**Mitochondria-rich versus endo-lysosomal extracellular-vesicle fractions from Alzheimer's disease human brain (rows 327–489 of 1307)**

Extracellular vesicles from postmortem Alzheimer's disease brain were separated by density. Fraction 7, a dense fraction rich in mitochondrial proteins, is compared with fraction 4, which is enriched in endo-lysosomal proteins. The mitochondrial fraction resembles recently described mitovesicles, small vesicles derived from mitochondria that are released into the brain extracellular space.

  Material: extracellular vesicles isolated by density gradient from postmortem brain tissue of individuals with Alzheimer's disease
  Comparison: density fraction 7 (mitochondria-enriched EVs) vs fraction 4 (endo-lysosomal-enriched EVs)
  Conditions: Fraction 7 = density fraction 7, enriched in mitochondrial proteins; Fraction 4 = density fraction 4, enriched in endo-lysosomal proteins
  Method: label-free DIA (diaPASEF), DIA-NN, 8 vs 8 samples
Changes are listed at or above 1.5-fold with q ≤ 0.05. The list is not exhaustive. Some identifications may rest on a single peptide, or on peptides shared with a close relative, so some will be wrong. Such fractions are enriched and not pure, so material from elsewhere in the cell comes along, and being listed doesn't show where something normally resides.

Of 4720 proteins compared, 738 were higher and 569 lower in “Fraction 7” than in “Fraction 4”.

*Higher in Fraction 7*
Acylglycerol kinase, mitochondrial (AGK): 5.5x, 8/8 agree, q=3e-05; NADH-ubiquinone oxidoreductase chain 6 (MT-ND6): 5.5x, 3/3 agree, q=0.001; Tricarboxylate transport protein, mitochondrial (SLC25A1): 5.5x, 8/8 agree, q=2e-05; Trifunctional enzyme subunit beta, mitochondrial (HADHB): 5.4x, 8/8 agree, q=1e-06; Cyclin-dependent kinase 17 (CDK17): 5.4x, 3/3 agree, q=0.002; ATP synthase peripheral stalk subunit OSCP, mitochondrial (ATP5PO): 5.4x, 8/8 agree, q=1e-05; Succinate dehydrogenase [ubiquinone] cytochrome b small subunit, mitochondrial (SDHD): 5.4x, 8/8 agree, q=6e-05; Cytochrome b (MT-CYB): 5.4x, 4/4 agree, q=0.0007.
Succinyl-CoA:3-ketoacid coenzyme A transferase 1, mitochondrial (OXCT1): 5.3x, 8/8 agree, q=3e-06; ADP-ribose glycohydrolase MACROD1 (MACROD1): 5.3x, 7/7 agree, q=6e-06; Solute carrier family 25 member 3 (SLC25A3): 5.3x, 8/8 agree, q=6e-05; Collagen alpha-1(I) chain (COL1A1): 5.3x, 7/7 agree, q=2e-05; Metalloproteinase inhibitor 3 (TIMP3): 5.3x, 4/4 agree, q=0.002; ADP/ATP translocase 1 (SLC25A4): 5.3x, 8/8 agree, q=3e-05; NADH dehydrogenase [ubiquinone] 1 beta subcomplex subunit 1 (NDUFB1): 5.2x, 4/4 agree, q=0.0002; Cytochrome c oxidase subunit 5B, mitochondrial (COX5B): 5.2x, 7/8 agree, q=0.0005.
Amine oxidase [flavin-containing] A (MAOA/MAOB): 5.1x, 8/8 agree, q=4e-06; Succinate dehydrogenase [ubiquinone] flavoprotein subunit, mitochondrial (SDHA): 5.1x, 8/8 agree, q=2e-06; Creatine kinase U-type, mitochondrial (CKMT1A/CKMT2): 5.1x, 8/8 agree, q=8e-06; Thioredoxin-dependent peroxide reductase, mitochondrial (PRDX3): 5.1x, 8/8 agree, q=2e-05; Succinate dehydrogenase [ubiquinone] iron-sulfur subunit, mitochondrial (SDHB): 5.1x, 8/8 agree, q=4e-05; OCIA domain-containing protein 1 (OCIAD1): 5.1x, 7/7 agree, q=0.0007; Transmembrane protein 256 (TMEM256): 5.1x, 8/8 agree, q=5e-06; [Pyruvate dehydrogenase (acetyl-transferring)] kinase isozyme 3, mitochondrial (PDK3): 5x, 6/6 agree, q=0.0004.
Sideroflexin-5 (SFXN5): 5x, 8/8 agree, q=2e-05; Epimerase family protein SDR39U1 (SDR39U1): 5x, 3/3 agree, q=0.009; Solute carrier family 25 member 44 (SLC25A44): 5x, 4/4 agree, q=0.0004; Dynamin-like GTPase OPA1, mitochondrial (OPA1): 4.9x, 8/8 agree, q=1e-06; Mitochondrial adenyl nucleotide antiporter SLC25A24 (SLC25A24): 4.9x, 7/7 agree, q=7e-06; Trifunctional enzyme subunit alpha, mitochondrial (HADHA): 4.9x, 8/8 agree, q=7e-07; Cell cycle exit and neuronal differentiation protein 1 (CEND1): 4.9x, 8/8 agree, q=0.0001; Pyruvate dehydrogenase E1 component subunit beta, mitochondrial (PDHB): 4.9x, 8/8 agree, q=5e-06.
Cathepsin G (CTSG): 4.9x, 2/2 agree, q=0.03; Mitochondrial disaggregase (CLPB): 4.8x, 3/3 agree, q=0.001; NADH dehydrogenase [ubiquinone] 1 alpha subcomplex subunit 7 (NDUFA7): 4.8x, 8/8 agree, q=2e-06; Mitochondrial carnitine/acylcarnitine carrier protein (SLC25A20): 4.8x, 6/6 agree, q=3e-05; NADH dehydrogenase (ubiquinone) complex I, assembly factor 6 (NDUFAF6): 4.8x, 3/3 agree, q=0.009; Presenilin-associated rhomboid-like protein, mitochondrial (PARL): 4.8x, 2/2 agree, q=0.003; Mitochondrial chaperone BCS1 (BCS1L): 4.8x, 8/8 agree, q=1e-05; Growth hormone-inducible transmembrane protein (GHITM): 4.8x, 8/8 agree, q=4e-05.
Serine beta-lactamase-like protein LACTB, mitochondrial (LACTB): 4.7x, 6/6 agree, q=1e-05; ATP-binding cassette sub-family B member 10, mitochondrial (ABCB10): 4.7x, 3/3 agree, q=0.02; E3 ubiquitin-protein ligase MARCHF5 (MARCHF5): 4.7x, 8/8 agree, q=4e-05; NAD-dependent protein deacetylase sirtuin-3, mitochondrial (SIRT3): 4.6x, 2/2 agree, q=0.008; NAD(P) transhydrogenase, mitochondrial (NNT): 4.5x, 8/8 agree, q=1e-05; ADP/ATP translocase 2 (SLC25A5/SLC25A4/SLC25A6): 4.5x, 8/8 agree, q=4e-05; Metaxin-1 (MTX1): 4.5x, 2/2 agree, q=0.03; Heme A synthase COX15 (COX15): 4.5x, 6/6 agree, q=0.0007.
Ubiquinone biosynthesis protein COQ9, mitochondrial (COQ9): 4.5x, 5/5 agree, q=0.003; Amine oxidase [flavin-containing] B (MAOB): 4.5x, 8/8 agree, q=2e-05; Sorcin (SRI): 4.4x, 8/8 agree, q=3e-06; 2-oxoglutarate dehydrogenase complex component E1 (OGDH): 4.4x, 8/8 agree, q=2e-06; Ceramide synthase 1 (CERS1): 4.4x, 8/8 agree, q=3e-05; Isocitrate dehydrogenase [NAD] subunit gamma, mitochondrial (IDH3G): 4.3x, 8/8 agree, q=4e-06; NADH dehydrogenase [ubiquinone] iron-sulfur protein 4, mitochondrial (NDUFS4): 4.3x, 8/8 agree, q=6e-05; Coiled-coil domain-containing protein 127 (CCDC127): 4.3x, 3/3 agree, q=0.002.
Dihydroorotate dehydrogenase (quinone), mitochondrial (DHODH): 4.3x, 8/8 agree, q=1e-05; Transmembrane protein 186 (TMEM186): 4.3x, 8/8 agree, q=8e-05; Surfeit locus protein 1 (SURF1): 4.3x, 5/5 agree, q=0.0007; Cysteine desulfurase (NFS1): 4.2x, 3/3 agree, q=0.002; Mitochondrial pyruvate carrier 2 (MPC2): 4.2x, 8/8 agree, q=2e-05; [Pyruvate dehydrogenase (acetyl-transferring)] kinase isozyme 2, mitochondrial (PDK2): 4.2x, 5/5 agree, q=0.002; NADH dehydrogenase [ubiquinone] 1 alpha subcomplex assembly factor 3 (NDUFAF3): 4.2x, 4/4 agree, q=0.008; Evolutionarily conserved signaling intermediate in Toll pathway, mitochondrial (ECSIT): 4.2x, 4/4 agree, q=0.0005.
Apoptosis-inducing factor 1, mitochondrial (AIFM1): 4.2x, 8/8 agree, q=0.0001; Sterol carrier protein 2 (SCP2): 4.1x, 8/8 agree, q=3e-05; Isocitrate dehydrogenase [NADP], mitochondrial (IDH2): 4.1x, 8/8 agree, q=4e-05; Malonate--CoA ligase ACSF3, mitochondrial (ACSF3): 4.1x, 6/7 agree, q=0.0009; Complex I assembly factor ACAD9, mitochondrial (ACAD9): 4.1x, 7/7 agree, q=0.0002; Transmembrane protein 70, mitochondrial (TMEM70): 4.1x, 8/8 agree, q=4e-06; 3-hydroxyacyl-CoA dehydrogenase type-2 (HSD17B10): 4.1x, 7/7 agree, q=6e-05; Dehydrogenase/reductase SDR family member 1 (DHRS1): 4x, 2/2 agree, q=0.04.
Acyl-coenzyme A thioesterase 8 (ACOT8): 4x, 8/8 agree, q=2e-06; Lipopolysaccharide-responsive and beige-like anchor protein (LRBA/NBEA): 4x, 4/4 agree, q=0.02; Malonyl-CoA-acyl carrier protein transacylase, mitochondrial (MCAT): 4x, 3/3 agree, q=0.02; Microsomal glutathione S-transferase 1 (MGST1): 4x, 8/8 agree, q=0.0001; Cytochrome c oxidase copper chaperone (COX17): 4x, 5/5 agree, q=0.01; ATP synthase F(1) complex subunit gamma, mitochondrial (ATP5F1C): 4x, 8/8 agree, q=4e-06; Cytochrome c oxidase subunit 7A2-like, mitochondrial (COX7A2L): 3.9x, 4/4 agree, q=0.002; Nondiscriminating glutamyl-tRNA synthetase EARS2, mitochondrial (EARS2): 3.9x, 3/3 agree, q=0.01.
Mitochondrial dicarboxylate carrier (SLC25A10): 3.9x, 7/7 agree, q=3e-05; ADP/ATP translocase 3 (SLC25A6): 3.9x, 7/8 agree, q=0.003.

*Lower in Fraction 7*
RAC-gamma serine/threonine-protein kinase (AKT3): 2.2x, 6/6 agree, q=0.006; Transmembrane 9 superfamily member 2 (TM9SF2): 2.2x, 7/7 agree, q=0.002; Serine protease HTRA1 (HTRA1): 2.2x, 6/6 agree, q=0.02; Bleomycin hydrolase (BLMH): 2.2x, 8/8 agree, q=0.0002; Peptidyl-prolyl cis-trans isomerase FKBP3 (FKBP3): 2.2x, 8/8 agree, q=0.0005; BTB/POZ domain-containing protein KCTD8 (KCTD8): 2.2x, 8/8 agree, q=0.0007; Carboxypeptidase D (CPD): 2.2x, 7/7 agree, q=0.003; Chronophin (PDXP): 2.2x, 8/8 agree, q=8e-05; Bifunctional peptidase and (3S)-lysyl hydroxylase JMJD7 (JMJD7): 2.2x, 7/7 agree, q=0.009; Brain acid soluble protein 1 (BASP1): 2.2x, 8/8 agree, q=0.0005; Katanin p60 ATPase-containing subunit A-like 2 (KATNAL2): 2.2x, 5/6 agree, q=0.02; Capping protein, Arp2/3 and myosin-I linker protein 2 (CARMIL2): 2.2x, 5/5 agree, q=0.02; Proteasome subunit beta type-5 (PSMB5): 2.1x, 8/8 agree, q=0.0002; Leucine-rich repeat-containing protein 57 (LRRC57): 2.1x, 8/8 agree, q=0.001; Neuronal growth regulator 1 (NEGR1): 2.1x, 8/8 agree, q=0.002; BTB/POZ domain-containing protein KCTD12 (KCTD12): 2.1x, 8/8 agree, q=7e-05; Aldo-keto reductase family 7 member A3 (AKR7A3): 2.1x, 7/8 agree, q=0.004; Major facilitator superfamily domain-containing protein 4A (MFSD4A): 2.1x, 7/8 agree, q=0.002; Synaptotagmin-11 (SYT11): 2.1x, 8/8 agree, q=7e-05; Protein stum homolog (STUM): 2.1x, 7/8 agree, q=0.02; Rho-related GTP-binding protein RhoC (RHOC/RHOA): 2.1x, 8/8 agree, q=3e-05; V-type proton ATPase catalytic subunit A (ATP6V1A): 2.1x, 8/8 agree, q=8e-05; Fatty acid-binding protein, heart (FABP3): 2.1x, 8/8 agree, q=0.0003; Zinc finger protein 430 (ZNF430): 2.1x, 3/3 agree, q=0.02; Paralemmin-1 (PALM): 2.1x, 8/8 agree, q=0.005; Guanine nucleotide-binding protein G(I)/G(S)/G(O) subunit gamma-12 (GNG12): 2.1x, 8/8 agree, q=0.0003; Acylphosphatase-1 (ACYP1): 2.1x, 8/8 agree, q=0.0004; Guanine nucleotide-binding protein G(olf) subunit alpha (GNAL/GNAS): 2.1x, 8/8 agree, q=0.0001.
Diphosphoinositol polyphosphate phosphohydrolase 1 (NUDT3): 2.1x, 7/8 agree, q=0.004; Abl interactor 2 (ABI2): 2.1x, 7/8 agree, q=0.003; Cytochrome P450 2D6 (CYP2D6): 2.1x, 6/6 agree, q=0.003; V-type proton ATPase subunit G 2 (ATP6V1G2): 2.1x, 7/8 agree, q=0.01; Delta-sarcoglycan (SGCD): 2.1x, 6/7 agree, q=0.01; Hypoxanthine-guanine phosphoribosyltransferase (HPRT1): 2.1x, 8/8 agree, q=8e-05; V-type proton ATPase subunit E 1 (ATP6V1E1): 2.1x, 8/8 agree, q=0.0001; GTPase HRas (HRAS): 2.1x, 7/8 agree, q=0.002; V-type proton ATPase subunit D (ATP6V1D): 2.1x, 8/8 agree, q=3e-05; Pyridoxine-5'-phosphate oxidase (PNPO): 2.1x, 8/8 agree, q=0.0003; Galectin-related protein (LGALSL): 2.1x, 8/8 agree, q=0.0002; Serine/threonine-protein kinase PAK 1 (PAK1): 2.1x, 8/8 agree, q=0.008; Integrin alpha-1 (ITGA1): 2.1x, 8/8 agree, q=0.001; Ras-related C3 botulinum toxin substrate 1 (RAC1): 2.1x, 8/8 agree, q=0.0005; Annexin A1 (ANXA1): 2.1x, 8/8 agree, q=4e-05; Dematin (DMTN): 2.1x, 8/8 agree, q=0.0009; Trans-Golgi network integral membrane protein 2 (TGOLN2): 2.1x, 8/8 agree, q=0.01; TATA-binding protein-associated factor 2N (TAF15): 2.1x, 7/8 agree, q=0.01; Receptor-type tyrosine-protein phosphatase C (PTPRC): 2.1x, 8/8 agree, q=0.0008; Ran GTPase-activating protein 1 (RANGAP1): 2.1x, 5/5 agree, q=0.03; Phosphatidylethanolamine-binding protein 1 (PEBP1): 2.1x, 8/8 agree, q=0.0003; Ras-related protein Ral-B (RALB): 2.1x, 8/8 agree, q=0.004; Ras-related protein Rap-1A (RAP1A): 2.1x, 8/8 agree, q=0.0007; Ubiquitin carboxyl-terminal hydrolase 31 (USP31): 2.1x, 5/6 agree, q=0.04; Alpha-N-acetylgalactosaminidase (NAGA): 2.1x, 5/5 agree, q=0.02; S-formylglutathione hydrolase (ESD): 2.1x, 8/8 agree, q=7e-05; Lysosomal protective protein (CTSA): 2.1x, 6/7 agree, q=0.03; Synaptosomal-associated protein 47 (SNAP47): 2.1x, 5/6 agree, q=0.05.
Hyaluronan and proteoglycan link protein 4 (HAPLN4): 2x, 7/8 agree, q=0.004; Parkinson disease protein 7 (PARK7): 2x, 8/8 agree, q=3e-05; Inositol monophosphatase 1 (IMPA1): 2x, 8/8 agree, q=0.001; Calsyntenin-1 (CLSTN1): 2x, 8/8 agree, q=0.0007; Vesicle transport protein SFT2B (SFT2D2): 2x, 7/7 agree, q=0.004; FERM domain-containing protein 5 (FRMD5): 2x, 8/8 agree, q=0.0007; Ribosome maturation protein SBDS (SBDS): 2x, 7/8 agree, q=0.006; Density-regulated protein (DENR): 2x, 7/8 agree, q=0.02; Amphiphysin (AMPH): 2x, 8/8 agree, q=0.0001; Proteasome subunit beta type-4 (PSMB4): 2x, 7/8 agree, q=0.005; A-kinase anchor protein 12 (AKAP12): 2x, 8/8 agree, q=0.0003; Transgelin-2 (TAGLN2): 2x, 8/8 agree, q=0.0003; Protocadherin gamma-C5 (PCDHGC5): 2x, 3/3 agree, q=0.03; Integrin alpha-M (ITGAM): 2x, 8/8 agree, q=0.0002; Macrophage mannose receptor 1 (MRC1): 2x, 7/7 agree, q=0.02; L-lactate dehydrogenase A-like 6B (LDHAL6B): 2x, 5/7 agree, q=0.05; Ras-related protein Rab-14 (RAB14): 2x, 8/8 agree, q=8e-05; Fructose-bisphosphate aldolase A (ALDOA): 2x, 8/8 agree, q=0.0001; Secretory carrier-associated membrane protein 5 (SCAMP5): 2x, 7/8 agree, q=0.002; Protein enabled homolog (ENAH): 2x, 7/8 agree, q=0.01; Dihydropyrimidinase-related protein 5 (DPYSL5): 2x, 8/8 agree, q=4e-05; Disks large homolog 1 (DLG1): 2x, 8/8 agree, q=0.0004; Heat shock cognate 71 kDa protein (HSPA8): 2x, 8/8 agree, q=4e-05; Phosphopentomutase (PGM2): 2x, 8/8 agree, q=0.002; Ephrin type-B receptor 3 (EPHB3): 2x, 7/7 agree, q=0.02.